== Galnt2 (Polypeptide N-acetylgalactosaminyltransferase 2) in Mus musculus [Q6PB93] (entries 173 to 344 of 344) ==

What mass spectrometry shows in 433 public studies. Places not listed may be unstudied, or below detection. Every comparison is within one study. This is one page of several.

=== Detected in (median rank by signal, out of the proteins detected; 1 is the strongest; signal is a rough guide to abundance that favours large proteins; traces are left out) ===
- splenic red pulp macrophages	rank 3200 of 6400 (1 study)
- embryo	rank 3000 of 5400 (2 studies, 2200 to 3800)
- gastruloids	rank 2900 of 5000 (1 study)
- intestine	rank 3200 of 6000 (4 studies, 1700 to 4100)
- cortex	rank 3400 of 6700 (1 study)
- calvaria	rank 2800 of 4600 (1 study)
- blood myeloid cells	rank 3200 of 6000 (1 study)
- heart	rank 3100 of 5400 (6 studies, 2300 to 3600)
- diaphragm	rank 3300 of 6100 (1 study)
- hepatoma cells	rank 3900 of 8600 (1 study)
- RAW264.7 cells	rank 3300 of 6200 (1 study)
- IMG microglial cells	rank 3700 of 7700 (2 studies, 3400 to 4000)
- liver	rank 3200 of 5800 (42 studies, middle half 2600 to 3600)
- peritoneal exudate cells	rank 2900 of 4700 (1 study)
- brain	rank 3600 of 7200 (14 studies, middle half 2600 to 4200)
- cardiomyocytes	rank 3200 of 5800 (2 studies, 2400 to 4100)
- cerebral cortex	rank 3800 of 7800 (2 studies, 3500 to 4100)
- pluripotent stem cells	rank 3600 of 7000 (1 study)
- bone marrow monocytes	rank 2800 of 4100 (1 study)
- retina	rank 3800 of 7500 (2 studies, 2900 to 4600)
- ovary	rank 3600 of 6900 (2 studies, 3100 to 4100)
- BV-2 cells	rank 3700 of 7100 (2 studies, 3600 to 3800)
- kidney medullary cells	rank 2900 of 4200 (1 study)
- corpus callosum	rank 3000 of 4500 (1 study)
- soleus muscle	rank 3200 of 4900 (2 studies, 2900 to 3400)
- Th2 cells	rank 3800 of 7200 (2 studies, 3800 to 3900)
- immortalized macrophages	rank 3200 of 4900 (1 study)
- thalamus	rank 4300 of 8800 (1 study)
- left ventricle	rank 3200 of 4800 (2 studies, 3000 to 3300)
- spermatogonia	rank 3900 of 7300 (1 study)
- forearm bone	rank 3700 of 6400 (1 study)
- AML cells	rank 3500 of 5600 (1 study)
- pancreatic cancer cells	rank 4000 of 7100 (1 study)
- striatum	rank 4300 of 8300 (2 studies, 3300 to 5400)
- B cells	rank 4000 of 7200 (2 studies, 3400 to 4600)
- head	rank 3600 of 5800 (1 study)
- ileum	rank 3700 of 6100 (1 study)
- small intestine	rank 4000 of 6900 (1 study)
- small cell lung cancer cells	rank 3700 of 5700 (1 study)
- iKras PDAC cells	rank 3500 of 5100 (1 study)
- right ventricle	rank 3400 of 5100 (1 study)
- distal colon	rank 3700 of 6000 (1 study)
- cerebellum	rank 3900 of 6200 (2 studies, 3800 to 4000)
- Ba/F3 cells	rank 3800 of 5700 (1 study)
- hypothalamus	rank 4200 of 6700 (4 studies, 3600 to 4700)
- lung adenocarcinoma cells	rank 3800 of 5500 (1 study)
- pelvis	rank 4000 of 6100 (1 study)
- mast cells	rank 4300 of 6600 (1 study)
- prefrontal cortex	rank 4300 of 6400 (1 study)
- testis	rank 5100 of 8900 (2 studies, 3500 to 6600)
- spinal cord	rank 4500 of 6900 (1 study)
- femur	rank 4300 of 6200 (1 study)

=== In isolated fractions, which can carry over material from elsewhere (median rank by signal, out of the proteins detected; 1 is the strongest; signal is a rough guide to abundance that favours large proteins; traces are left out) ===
- MC38 cells, culture medium	rank 52 of 1800 (1 study)
- COPI vesicles	rank 57 of 560 (1 study)
- placenta, extracellular vesicles	rank 120 of 1200 (1 study)
- GT1-7 cells, mitochondria	rank 220 of 3400 (1 study)
- GT1-7 cells, light organelle pellet	rank 290 of 3500 (1 study)
- adipocytes, extracellular vesicles	rank 290 of 1800 (1 study)
- 8661 pancreatic cancer cells, culture medium	rank 360 of 2600 (1 study)
- reprogrammed hepatocytes, culture medium	rank 300 of 1700 (1 study)
- intestine, integral membranes	rank 350 of 1900 (1 study)
- spleen, integral membranes	rank 400 of 2200 (1 study)
- lung, extracellular vesicles	rank 440 of 2600 (1 study)
- pancreatic cancer cells, culture medium	rank 480 of 2800 (1 study)
- mesothelial cells, membranes	rank 750 of 6000 (1 study)
- brown adipocytes, mitochondria	rank 580 of 3200 (1 study)
- urinary bladder, integral membranes	rank 450 of 1800 (1 study)
- 9091 pancreatic cancer cells, culture medium	rank 570 of 2700 (1 study)
- MC3T3-E1 cells, matrix vesicles	rank 450 of 1600 (1 study)
- embryonic fibroblasts, membranes	rank 720 of 3700 (1 study)
- brain, extracellular vesicles	rank 730 of 3700 (1 study)
- small intestinal epithelial cells, membranes	rank 970 of 6400 (1 study)
- primary myoblasts, cytoplasm	rank 970 of 3800 (1 study)
- bone marrow, membranes	rank 1500 of 8500 (1 study)
- astrocytes, culture medium	rank 1000 of 3400 (1 study)
- heart, membranes	rank 1300 of 4900 (1 study)
- C2C12 cells, nucleus	rank 1700 of 5800 (1 study)
- gonadal white adipocytes, culture medium	rank 1900 of 6900 (1 study)

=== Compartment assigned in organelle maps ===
- endoplasmic reticulum and golgi apparatus	E14TG2a cells

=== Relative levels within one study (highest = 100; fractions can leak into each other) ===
- left atrium 100, right atrium 98, left ventricle 56, right ventricle 49
- mesangial cells 100, podocytes 88, glomerular endothelial cells 44
- kidney 100, liver 74, brain 53
- microglia 100, cultured microglia 88, BV-2 cells 44
- stomach 100, subcutaneous white adipose tissue 91, gonadal adipose tissue 76, lung 70, down to liver 22
- fractions of neural stem cells: nucleus 100, whole 84, cytosol 23
- fractions of 4T1 cells: motile vesicles 100, 2800 g pellet 66, blebbisomes 17, large extracellular vesicles 14, down to small extracellular vesicles 13

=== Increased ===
- conditioned medium of lethally irradiated mouse 3T3-J2 fibroblast feeder cells; low-quality vs standard-quality feeder layer, medium at 16 h: 2.6x (n=3)
- adipocyte-derived extracellular vesicles from epididymal white adipose tissue of male C57BL/6J mice, isolated by size-exclusion chromatography; obese vs lean mice, SEC-isolated AdEVs: 2x (n=4)
- primary B cells from mouse lymph nodes; activated vs naive: 2.2x (n=3)
- B cells purified from lymph nodes of adult C57BL/6 mice; anti-CD40 (40 h) vs naive: 1.6x (n=3)
- B cells purified from lymph nodes of adult C57BL/6 mice; anti-CD40 + IL-4 (40 h) vs naive: 2.1x (n=3)
- B cells purified from lymph nodes of adult C57BL/6 mice; anti-IgM (40 h) vs naive: 1.8x (n=3)
- B cells purified from lymph nodes of adult C57BL/6 mice; anti-IgM + anti-CD40 (40 h) vs naive: 1.6x (n=3); this study has 2 more such comparisons
- single pre-implantation mouse embryos; mTOR inhibitor (5 days) vs normal E4.5: 2x (n=4)
- cerebellar synaptosomes of postnatal day 14 mice; Cstb knockout vs wild type: 1.9x (n=5)
- corpus callosum of mice; lysolecithin lesion at 7 dpi vs no injection: 1.6x (n=4)
- distal colon of mice; treated vs untreated: 1.8x (n=8)
- mouse embryonic fibroblasts and early iPSC colonies during reprogramming with Yamanaka factors; CYLD-deficient vs wild-type, day 3 of reprogramming: 1.9x (n=3)
- 46C mouse embryonic stem cells; 2i + LIF medium vs serum + LIF medium: 1.8x (n=2)
- mouse embryonic stem cell-derived gastruloids; 120 h vs 0 h: 1.5x (n=3)
- mouse embryonic stem cell-derived gastruloids; 96 h vs 0 h: 1.5x (n=3)
- heart tissue of adult mice; transverse aortic constriction (7 days) vs sham surgery (7 days): 1.5x (n=4)
- mitochondria isolated from liver of adult C3H/HeJ mice; DEN-induced tumor vs saline-treated liver: 2x (n=8)
- cytoplasmic fraction of livers from 3-month-old C57BL/6 mice; hepatocyte-specific Atg7 knockout vs control: 2x
- cytoplasmic fraction of livers from 3-month-old C57BL/6 mice; hepatocyte Atg7 knockout with p62 S351A vs control: 2x
- liver of adult male CD2F1 mice; C26 tumour-bearing cachexia vs PBS control, both vehicle-treated: 1.8x (n=4)
- lung tissue of mice; bleomycin vs saline, in Vcan heterozygous mice: 3.5x (n=3)
- matrix vesicles isolated from extracellular matrix of MC3T3-E1 mouse osteoblast cultures; day 21 vs day 7 of osteogenic differentiation: 2x (n=3)
- CD11b-positive microglia isolated from cerebrum of mice; APP NL-G-F knock-in vs wild type, 12 months old: 1.6x (n=3)
- oocyte-like cells (mini-oocytes) induced in culture from mouse embryonic stem cells vs fully grown oocytes collected from ovaries of mice; 4F mini-oocytes (day 21) vs in vivo fully grown oocytes: 2.2x (n=3)
- neocortex lysate of CD-1 mice; E15.5 vs E14: 1.9x (n=3)
- islets of Langerhans from young adult mice; beta-cell Atg7 knockout vs littermate control: 1.5x (n=3)
- right ventricle of mice; Pkp2 conditional knockout vs control: 1.5x (n=5)
- murine T cells; hypoxia vs normoxia, wild type: 1.9x (n=4)
- testis of six-week-old male C57 mice; NHWD870 (4 mg/kg, 3 weeks) vs untreated: 1.8x (n=3)

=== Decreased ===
- secreted proteins in concentrated culture supernatant of mouse 9091 pancreatic cancer cells; trametinib plus nintedanib (3 days) vs untreated: 2.3x (n=3)
- secreted proteins in concentrated culture supernatant of mouse 9091 pancreatic cancer cells; trametinib plus nintedanib (7 days) vs untreated: 2x (n=3)
- primary B cells from mouse lymph nodes; MYCi361 vs untreated, both activated: 1.7x (n=3)
- single pre-implantation mouse embryos; FOXO inhibitor vs none, both under mTOR inhibitor for 2 days: 2.2x (n=5)
- single pre-implantation mouse embryos; FOXO inhibitor vs none, both under mTOR inhibitor for 5 days: 3.1x (n=4)
- single pre-implantation mouse embryos; FOXO inhibitor vs none, both with L-carnitine under mTOR inhibitor for 5 days: 5.3x (n=5)
- brain of C57BL/6J mice; 4 weeks vs 1 week of age: 3x (n=9)
- CD8+ T cells from wild-type mice; CD3/CD28 stimulation for 48 h vs not stimulated, Foxk1 knockout: 1.7x (n=4)
- decellularized extracellular matrix of colon from mice; DSS colitis day 80 vs healthy: 2.3x (n=5)
- mouse embryonic fibroblasts and early iPSC colonies during reprogramming with Yamanaka factors; day 3 vs day 0 of reprogramming, wild-type: 1.7x (n=3)
- mouse embryonic stem cells (E14TG2a) differentiated towards epiblast-like cells; 24 h of epiblast-like cell induction vs untreated: 1.9x (n=4)
- mouse embryonic stem cells (E14TG2a) differentiated towards epiblast-like cells; 48 h of epiblast-like cell induction vs untreated: 7.1x (n=4)
- mouse embryonic stem cells (E14TG2a) differentiated towards epiblast-like cells; 72 h of epiblast-like cell induction vs untreated: 5.3x (n=4)
- mouse E14Tg2a embryonic stem cells; serum/LIF steady state vs 2iL ground state: 3.5x (n=3)
- mouse E14Tg2a embryonic stem cells; epiblast-like stem cells (72 h) vs 2iL ground state: 3x (n=3)
- mouse E14Tg2a embryonic stem cells; 2iL to serum/LIF for 1 day vs 2iL: 2.4x (n=3)
- mouse E14Tg2a embryonic stem cells; 2iL to serum/LIF for 3 days vs 2iL: 2.9x (n=3); this study has 2 more such comparisons
- epididymal visceral white adipose tissue of mice; 8 weeks high-fat diet vs 8 weeks regular chow: 2.3x (n=5)
- epididymal visceral white adipose tissue of mice; 4 weeks high-fat diet then 4 weeks chow vs 8 weeks regular chow: 2x (n=5)
- mouse embryonic stem cell-derived gastruloids; 48 h vs 0 h: 2.1x (n=3)
- immortalized mouse macrophages with CRISPR MARCKS knockout; LPS (6 h) vs untreated, in MARCKS knockout cells: 2.2x (n=3)
- kidney of C57BL/6J mice; 4 weeks vs 1 week of age: 1.5x (n=10)
- Slc33a1 knockout KPK mouse lung cancer cells; Slc33a1 knockout with empty vector vs Slc33a1 cDNA add-back: 1.3x (n=3)
- whole lenses of postnatal day 1 C57BL/6J mice vs whole lenses of embryonic day 15.5 C57BL/6J mice; postnatal day 1 vs embryonic day 15.5, wild type: 1.5x (n=3)
- whole lenses of postnatal day 30 C57BL/6J mice vs whole lenses of postnatal day 1 C57BL/6J mice; postnatal day 30 vs postnatal day 1, wild type: 1.5x (n=3)
- liver of C57BL/6J mice; 4 weeks vs 1 week of age: 1.9x (n=10)
- liver of mice; advanced NASH (fibrotic) vs normal: 2.8x (n=8)
- cytoplasmic fraction of livers from 3-month-old C57BL/6 mice; p62 T352A knock-in vs p62 wild type, both with hepatocyte Atg7 knockout: 1.6x
- quiescent primary lung fibroblasts from mice, grown to confluence in culture; 450 mOsm/l medium vs 350 mOsm/l control, both at 37 °C: 1.4x (n=2)
- oocytes isolated from mouse ovaries; postnatal day 5 vs day 2: 3x (n=6)
- conditioned medium of cultured pancreatic cancer cells derived from KPCP mouse tumors; BB94 vs DMSO: 1.7x (n=3)

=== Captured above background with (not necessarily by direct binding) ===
- EU-RNA click-chemistry pull-downs from mouse embryonic stem cells; EU-labelled vs no-EU control, 2 h of NANOG degradation: quantified only in EU 2 h (n=3)
- EU-RNA click-chemistry pull-downs from mouse embryonic stem cells; EU-labelled vs no-EU control, 6 h of NANOG degradation: 2.7x (n=3)
- lysosome immunoprecipitates from liver of adult mice; LysoTag (L+) lysosome IP vs control (L-) IP: 49x (n=3)

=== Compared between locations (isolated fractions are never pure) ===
- extracellular vesicles from mouse 4T1 breast cancer cells; MoVes vs small EVs: 8.3x higher (n=3)
- extracellular vesicles from mouse 4T1 breast cancer cells; MoVes vs large EVs: 6.2x higher (n=3)
- Mus musculus; isolated brain endothelial cells vs full brain tissue: 3.6x higher (n=4)
- Mus musculus; dorsal spinal cord vs dorsal root ganglia: 1.7x lower (n=6)
- Mus musculus; kidney vs brain: 1.9x higher (n=2)
- Mus musculus; kidney vs brain: 1.4x higher (n=2)
- Mus musculus nuclear extract; kidney vs liver, ZT4: 1.6x higher (n=3)
- Mus musculus nuclear extract; kidney vs liver, ZT7: 2.2x higher (n=3)
- Mus musculus nuclear extract; kidney vs liver, ZT10: 2.2x higher (n=3)
- heart tissue of mice; left atrium vs left ventricle: 1.8x higher (n=3)
- Mus musculus; liver vs brain: 1.4x higher (n=2)
- Mus musculus; lung vs kidney: 1.8x higher (n=3)
- Mus musculus nuclear extract; lung vs liver, ZT7: 5.9x higher (n=3)
- Mus musculus nuclear extract; lung vs liver, ZT10: 2.7x higher (n=3)
- Mus musculus; mesangial cells vs endothelial cells: 2x higher (n=5)
- mouse neural stem cells; nucleus vs cytosol: 3.6x higher (n=4)
- Mus musculus; pDC vs cDC1: 2.5x higher (n=4)
- Mus musculus; pDC vs cDC2: 1.8x higher (n=4)
- Mus musculus; podocytes vs endothelial cells: 1.8x higher (n=5)
- heart tissue of mice; right atrium vs right ventricle: 1.9x higher (n=3)
- Mus musculus T-cell blasts; exosomes vs parental cell lysate: 13x higher (n=3)
- Mus musculus T-cell blasts; TIS vs parental cell lysate: 11x higher (n=3)

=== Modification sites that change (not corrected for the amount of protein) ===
- S535 phosphorylation (Q6PB93): mouse embryonic fibroblast lysate immobilized on beads, on-bead in vitro kinase assay; wild-type ULK1 vs kinase-dead ULK1: 22x lower (n=3)